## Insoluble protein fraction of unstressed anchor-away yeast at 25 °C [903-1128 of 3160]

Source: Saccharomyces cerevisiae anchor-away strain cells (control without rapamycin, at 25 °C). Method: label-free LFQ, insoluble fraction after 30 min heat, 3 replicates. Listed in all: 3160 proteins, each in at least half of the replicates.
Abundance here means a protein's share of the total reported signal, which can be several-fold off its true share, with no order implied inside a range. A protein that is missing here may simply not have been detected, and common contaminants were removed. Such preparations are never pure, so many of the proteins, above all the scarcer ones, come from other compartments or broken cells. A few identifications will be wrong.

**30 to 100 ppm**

| gene name | protein | known location |
| --- | --- | --- |
| AAH1 | Adenine deaminase | cytoplasm and nucleus |
| ABF2 | ARS-binding factor 2, mitochondrial | mitochondrion and nucleus |
| ACP1 | Acyl carrier protein, mitochondrial | mitochondrion |
| ADE16 | Bifunctional purine biosynthesis protein ADE16 | cytoplasm and cytosol |
| ADE4 | Amidophosphoribosyltransferase |  |
| ADK1 | Adenylate kinase | cytoplasm and cytosol |
| AFG2 | ATPase family gene 2 protein | cytoplasm |
| AIM9 | Altered inheritance of mitochondria protein 9, mitochondrial | mitochondrion |
| AKR1 | Palmitoyltransferase AKR1 | early endosome membrane and Golgi |
| ALD5 | Aldehyde dehydrogenase 5, mitochondrial | mitochondrion |
| ALG2 | Alpha-1,3/1,6-mannosyltransferase ALG2 | endoplasmic reticulum |
| AMD1 | AMP deaminase |  |
| ARC35 | Actin-related protein 2/3 complex subunit 2 | cytoplasm and cytoskeleton |
| ARC40 | Actin-related protein 2/3 complex subunit 1 | cytoplasm and cytoskeleton |
| ARO10 | Transaminated amino acid decarboxylase | cytoplasm |
| ARO9 | Aromatic amino acid aminotransferase 2 | cytoplasm |
| ASP1 | L-asparaginase 1 | cytoplasm |
| ATG27 | Autophagy-related protein 27 | cytoplasmic vesicle membrane and Golgi |
| BEM2 | GTPase-activating protein BEM2/IPL2 |  |
| BNA4 | Kynurenine 3-monooxygenase | mitochondrion |
| BOS1 | Protein transport protein BOS1 | Golgi and endoplasmic reticulum |
| BPT1 | Bile pigment transporter 1 | vacuole |
| BUD21 | U3 small nucleolar RNA-associated protein 16 | nucleus and nucleolus |
| CAF20 | Cap-associated protein CAF20 | cytoplasm |
| CAX4 | Dolichyldiphosphatase | endoplasmic reticulum |
| CBP3 | Protein CBP3, mitochondrial | mitochondrion |
| CCC1 | Protein CCC1 | Golgi and vacuole |
| CCP1 | Cytochrome c peroxidase, mitochondrial | mitochondrion |
| CCR4 | CCR4-Not complex 3'-5'-exoribonuclease subunit Ccr4 | cytoplasm and nucleus |
| CDC11 | Cell division control protein 11 | membrane and bud neck |
| CDC28 | Cyclin-dependent kinase 1 |  |
| CHO2 | Phosphatidylethanolamine N-methyltransferase | endoplasmic reticulum |
| CHS5 | Chitin biosynthesis protein CHS5 | Golgi |
| CKA2 | Casein kinase II subunit alpha' |  |
| COX1 | Cytochrome c oxidase subunit 1 | mitochondrion |
| COX12 | Cytochrome c oxidase subunit 12, mitochondrial | mitochondrion |
| CPS1 | Carboxypeptidase S | vacuole |
| CWC25 | Pre-mRNA-splicing factor CWC25 | nucleus |
| CWP1 | Cell wall protein CWP1 | secreted and cell wall |
| CYB2 | L-lactate dehydrogenase (cytochrome) | mitochondrion |
| DAK1 | Dihydroxyacetone kinase 1 |  |
| DCP2 | m7GpppN-mRNA hydrolase | cytoplasm and p-body |
| DID2 | Vacuolar protein-sorting-associated protein 46 | endosome membrane and endomembrane system |
| DNF1 | Phospholipid-transporting ATPase DNF1 | cell membrane and endosome membrane |
| DRE2 | Fe-S cluster assembly protein DRE2 | cytoplasm and mitochondrion |
| DYS1 | Deoxyhypusine synthase |  |
| ECM16 | Probable ATP-dependent RNA helicase DHR1 | nucleus and nucleolus |
| EDC3 | Enhancer of mRNA-decapping protein 3 | cytoplasm and p-body |
| EFG1 | rRNA-processing protein EFG1 | nucleus and nucleolus |
| ELP3 | Elongator complex protein 3 | cytoplasm and nucleus |
| EMW1 | Essential for maintenance of the cell wall protein 1 | cytoplasm and nucleus |
| ENP2 | Ribosome biogenesis protein ENP2 | nucleus and nucleolus |
| EPS1 | ER-retained PMA1-suppressing protein 1 | endoplasmic reticulum |
| ERG4 | Delta(24(24(1)))-sterol reductase ERG4 | endoplasmic reticulum |
| ETR1 | Enoyl-[acyl-carrier-protein] reductase, mitochondrial | mitochondrion |
| ETT1 | Enhancer of translation termination 1 | nucleus |
| FET3 | Iron transport multicopper oxidase FET3 | cell membrane |
| FET5 | Iron transport multicopper oxidase FET5 | cell membrane |
| FMP45 | SUR7 family protein FMP45 | cell membrane |
| FRA1 | Putative Xaa-Pro aminopeptidase FRA1 | cytoplasm |
| FSH1 | Family of serine hydrolases 1 | cytoplasm and nucleus |
| FUM1 | Fumarate hydratase, mitochondrial | mitochondrion and cytoplasm |
| GCD2 | Translation initiation factor eIF2B subunit delta | cytoplasm and cytosol |
| GCD6 | Translation initiation factor eIF2B subunit epsilon | cytoplasm and cytosol |
| GCD7 | Translation initiation factor eIF2B subunit beta | cytoplasm and cytosol |
| GDH2 | NAD-specific glutamate dehydrogenase |  |
| GGA2 | ADP-ribosylation factor-binding protein GGA2 | Golgi |
| GIN4 | Serine/threonine-protein kinase GIN4 | cytoplasm and bud neck |
| GLE2 | mRNA export factor GLE2 | nucleus and nuclear pore complex |
| GLO3 | ADP-ribosylation factor GTPase-activating protein GLO3 | Golgi |
| GPA2 | Guanine nucleotide-binding protein alpha-2 subunit | cell membrane |
| GPI16 | GPI transamidase component GPI16 | endoplasmic reticulum |
| GPI17 | GPI transamidase component GPI17 | endoplasmic reticulum |
| GTT1 | Glutathione S-transferase 1 | endoplasmic reticulum |
| HGH1 | Protein HGH1 |  |
| HHO1 | Histone H1 | nucleus and chromosome |
| HMT1 | Protein arginine N-methyltransferase 1 | nucleus |
| HOM3 | Aspartokinase |  |
| HTZ1 | Histone H2A.Z | nucleus and chromosome |
| HXT1 | Low-affinity glucose transporter HXT1 | membrane |
| HXT5 | Probable glucose transporter HXT5 | membrane |
| ISD11 | Protein ISD11 | mitochondrion |
| ISW1 | ISWI chromatin-remodeling complex ATPase ISW1 | nucleus |
| LEM3 | Phospholipid-transporting ATPase accessory subunit LEM3 | cell membrane |
| LHP1 | La protein homolog | nucleus |
| LSC2 | Succinate--CoA ligase [ADP-forming] subunit beta, mitochondrial | mitochondrion |
| LSM5 | LSM complex subunit LSM5 | nucleus and nucleolus |
| LYP1 | Lysine-specific permease | membrane |
| LYS2 | L-2-aminoadipate reductase |  |
| LYS4 | Homoaconitase, mitochondrial | mitochondrion |
| MCM5 | Minichromosome maintenance protein 5 | nucleus |
| MDL2 | ATP-dependent permease MDL2, mitochondrial | mitochondrion |
| MDY2 | Ubiquitin-like protein MDY2 | cytoplasm and cytosol |
| MET17 | Homocysteine/cysteine synthase | cytoplasm |
| MEX67 | mRNA export factor MEX67 | nucleus and cytoplasm |
| MIC19 | MICOS complex subunit MIC19 | mitochondrion |
| MLS1 | Malate synthase 1 | peroxisome |
| MNN10 | Probable alpha-1,6-mannosyltransferase MNN10 | endoplasmic reticulum and Golgi |
| MNP1 | Large ribosomal subunit protein bL12m | mitochondrion |
| MRN1 | RNA-binding protein MRN1 | cytoplasm |
| MRPL11 | Large ribosomal subunit protein uL10m | mitochondrion |
| MRPL13 | Large ribosomal subunit protein mL50 | mitochondrion |
| MRPL3 | Large ribosomal subunit protein mL44 | mitochondrion |
| MRPL40 | Large ribosomal subunit protein uL24m | mitochondrion |
| MRPL8 | Large ribosomal subunit protein bL17m | mitochondrion |
| MYO5 | Myosin-5 | cytoplasm and cytoskeleton |
| NAB2 | Nuclear polyadenylated RNA-binding protein NAB2 | nucleus and cytoplasm |
| NCR1 | NPC intracellular sterol transporter 1-related protein 1 | vacuole |
| NHP6B | Non-histone chromosomal protein 6B | nucleus and chromosome |
| NOB1 | 20S-pre-rRNA D-site endonuclease NOB1 | cytoplasm and nucleus |
| NOP6 | Nucleolar protein 6 | nucleus and nucleolus |
| NOP8 | 60S ribosome subunit biogenesis protein NOP8 | nucleus and nucleolus |
| NSA2 | Ribosome biogenesis protein NSA2 | nucleus and nucleolus |
| NSG1 | Protein NSG1 | endoplasmic reticulum |
| NTF2 | Nuclear transport factor 2 | cytoplasm |
| NUP116 | Nucleoporin NUP116/NSP116 | nucleus and nuclear pore complex |
| NUP120 | Nucleoporin NUP120 | nucleus and nuclear pore complex |
| NUP57 | Nucleoporin NUP57 | nucleus and nuclear pore complex |
| NUP84 | Nucleoporin NUP84 | nucleus and nuclear pore complex |
| NVJ2 | Nucleus-vacuole junction protein 2 | endoplasmic reticulum and nucleus |
| OM14 | Mitochondrial outer membrane protein OM14 | mitochondrion |
| ORC4 | Origin recognition complex subunit 4 | nucleus |
| OST2 | Dolichyl-diphosphooligosaccharide--protein glycosyltransferase subunit OST2 | endoplasmic reticulum |
| OST3 | Dolichyl-diphosphooligosaccharide--protein glycosyltransferase subunit 3 | endoplasmic reticulum |
| PAA1 | Polyamine N-acetyltransferase 1 | cytoplasm |
| PAM1 | Protein PAM1 |  |
| PAM16 | Mitochondrial import inner membrane translocase subunit TIM16 | mitochondrion |
| PAM17 | Presequence translocated-associated motor subunit PAM17, mitochondrial | mitochondrion |
| PAM18 | Mitochondrial import inner membrane translocase subunit TIM14 | mitochondrion |
| PAN1 | Actin cytoskeleton-regulatory complex protein PAN1 | cell membrane and endosome membrane |
| PDS5 | Sister chromatid cohesion protein PDS5 | nucleus |
| PDX1 | Pyruvate dehydrogenase complex protein X component, mitochondrial | mitochondrion |
| PEX25 | Peroxisomal membrane protein PEX25 | peroxisome |
| PMI40 | Mannose-6-phosphate isomerase | cytoplasm |
| PRE6 | Proteasome subunit alpha type-4 | cytoplasm and nucleus |
| PRE7 | Proteasome subunit beta type-6 | cytoplasm and nucleus |
| PRE8 | Proteasome subunit alpha type-2 | cytoplasm and nucleus |
| PRE9 | Proteasome subunit alpha type-3 | cytoplasm and nucleus |
| PRI1 | DNA primase small subunit |  |
| PTR2 | Peptide transporter PTR2 | membrane |
| PYP1 | Polyol phosphate phosphatase PYP1 | cytoplasm and nucleus |
| QCR10 | Cytochrome b-c1 complex subunit 10, mitochondrial | mitochondrion |
| QCR6 | Cytochrome b-c1 complex subunit 6, mitochondrial | mitochondrion |
| QCR8 | Cytochrome b-c1 complex subunit 8, mitochondrial | mitochondrion |
| RAD27 | Flap endonuclease 1 | nucleus and nucleolus |
| RCL1 | rRNA processing protein RCL1 | nucleus and nucleolus |
| RFA1 | Replication factor A protein 1 | nucleus |
| RFC2 | Replication factor C subunit 2 | nucleus |
| RFC5 | Replication factor C subunit 5 | nucleus |
| RFS1 | Protein RFS1 | cytoplasm and membrane raft |
| RIM2 | Mitochondrial pyrimidine nucleotide transporter RIM2 | mitochondrion |
| RIO1 | Serine/threonine-protein kinase RIO1 | cytoplasm |
| RIX7 | Ribosome biogenesis ATPase RIX7 | nucleus and nucleolus |
| RKR1 | E3 ubiquitin-protein ligase listerin | nucleus and cytoplasm |
| RPA12 | DNA-directed RNA polymerase I subunit RPA12 | nucleus and nucleolus |
| RPN10 | 26S proteasome regulatory subunit RPN10 |  |
| RPN11 | Ubiquitin carboxyl-terminal hydrolase RPN11 |  |
| RPN5 | 26S proteasome regulatory subunit RPN5 |  |
| RPS21A | Small ribosomal subunit protein eS21A | cytoplasm |
| RPS9A | Small ribosomal subunit protein uS4A | cytoplasm and nucleus |
| RPT4 | 26S proteasome subunit RPT4 |  |
| RQC1 | Ribosome quality control complex subunit 1 | cytoplasm |
| RRP6 | Exosome complex exonuclease RRP6 | nucleus and nucleolus |
| RRS1 | Regulator of ribosome biosynthesis | nucleus |
| RSC3 | Chromatin structure-remodeling complex protein RSC3 | nucleus |
| RSC30/YHR054C | Chromatin structure-remodeling complex protein RSC30 | nucleus |
| RTG2 | Retrograde regulation protein 2 |  |
| SAP190 | SIT4-associating protein SAP190 | cytoplasm |
| SAS4 | Something about silencing protein 4 | nucleus |
| SCW4 | Probable family 17 glucosidase SCW4 | secreted and cell wall |
| SEC11 | Signal peptidase complex catalytic subunit SEC11 | endoplasmic reticulum |
| SEC12 | Guanine nucleotide-exchange factor SEC12 | endoplasmic reticulum and Golgi |
| SEC62 | Translocation protein SEC62 | endoplasmic reticulum |
| SEG1 | Eisosome protein SEG1 | cell membrane |
| SER1 | Phosphoserine aminotransferase |  |
| SHR3 | Secretory component protein SHR3 | endoplasmic reticulum |
| SNC2 | Synaptobrevin homolog 2 | endomembrane system |
| SNL1 | HSP70 co-chaperone SNL1 | endoplasmic reticulum and nucleus |
| SOD2 | Superoxide dismutase [Mn], mitochondrial | mitochondrion |
| SPB1 | 27S pre-rRNA (guanosine(2922)-2'-O)-methyltransferase | nucleus and nucleolus |
| SPC2 | Signal peptidase complex subunit 2 | endoplasmic reticulum |
| SPC3 | Signal peptidase complex subunit 3 | endoplasmic reticulum |
| SPN1 | Transcription factor SPN1 | nucleus |
| SPT6 | Transcription elongation factor SPT6 | nucleus and chromosome |
| SRC1 | Inner nuclear membrane protein SRC1 | nucleus |
| SRP102 | Signal recognition particle receptor subunit beta | endoplasmic reticulum |
| SRV2 | Adenylyl cyclase-associated protein | cytoplasm and cytoskeleton |
| SSP120 | Protein SSP120 |  |
| STE4 | Guanine nucleotide-binding protein subunit beta |  |
| STH1 | Nuclear protein STH1/NPS1 | nucleus |
| STO1 | Nuclear cap-binding protein complex subunit 1 | nucleus and cytoplasm |
| STT4 | Phosphatidylinositol 4-kinase STT4 |  |
| SUA7 | Transcription initiation factor IIB | nucleus |
| TAF6 | SAGA complex/transcription factor TFIID complex subunit TAF6 | nucleus and cytoplasm |
| TCD1 | tRNA threonylcarbamoyladenosine dehydratase 1 | mitochondrion |
| TDH2 | Glyceraldehyde-3-phosphate dehydrogenase 2 | cytoplasm |
| TED1 | Protein TED1 | endoplasmic reticulum |
| THO1 | Protein THO1 |  |
| TMA16 | Translation machinery-associated protein 16 | nucleus |
| TOS7 | Uncharacterized membrane protein TOS7 | vacuole and cell membrane |
| TPS1 | Alpha,alpha-trehalose-phosphate synthase [UDP-forming] 56 kDa subunit | cytoplasm |
| TRX2 | Thioredoxin-2 | cytoplasm and Golgi |
| TSC10 | 3-ketodihydrosphingosine reductase TSC10 | endoplasmic reticulum |
| TUF1 | Elongation factor Tu, mitochondrial | mitochondrion |
| TUP1 | General transcriptional corepressor TUP1 | nucleus |
| UBP1 | Ubiquitin carboxyl-terminal hydrolase 1 |  |
| VAN1 | Mannan polymerase I complex VAN1 subunit | endoplasmic reticulum and Golgi |
| VMA10 | V-type proton ATPase subunit G | vacuole |
| VMA8 | V-type proton ATPase subunit D | vacuole |
| VMS1 | tRNA endonuclease VMS1 | cytoplasm and mitochondrion |
| VTC3 | Vacuolar transporter chaperone 3 complex subunit 3 | vacuole and cytoplasm |
| WHI2 | Growth regulation protein |  |
| YAK1 | Dual specificity protein kinase YAK1 | cytoplasm and nucleus |
| YCK3 | Casein kinase I homolog 3 | cell membrane and nucleus |
| YCR016W | Uncharacterized protein YCR016W |  |
| YGL082W | Uncharacterized protein YGL082W | cytoplasm and nucleus |
| YGP1 | Protein YGP1 | secreted |
| YGR130C | Uncharacterized protein YGR130C |  |
| YIF1 | Protein transport protein YIF1 | endoplasmic reticulum and Golgi |
| YJU3 | Monoglyceride lipase | lipid droplet and cytoplasm |
| YKL063C | Uncharacterized protein YKL063C |  |
| YPK1 | Serine/threonine-protein kinase YPK1 | cytoplasm and cell membrane |
| YPR063C | Uncharacterized protein YPR063C | endoplasmic reticulum |
| YPR148C | Uncharacterized protein YPR148C | cytoplasm |
| YRB1 | Ran-specific GTPase-activating protein 1 | cytoplasm and nucleus |
| YRF1-8/YRF1-5/YRF1-1 | Y' element ATP-dependent helicase protein 1 copy 8 |  |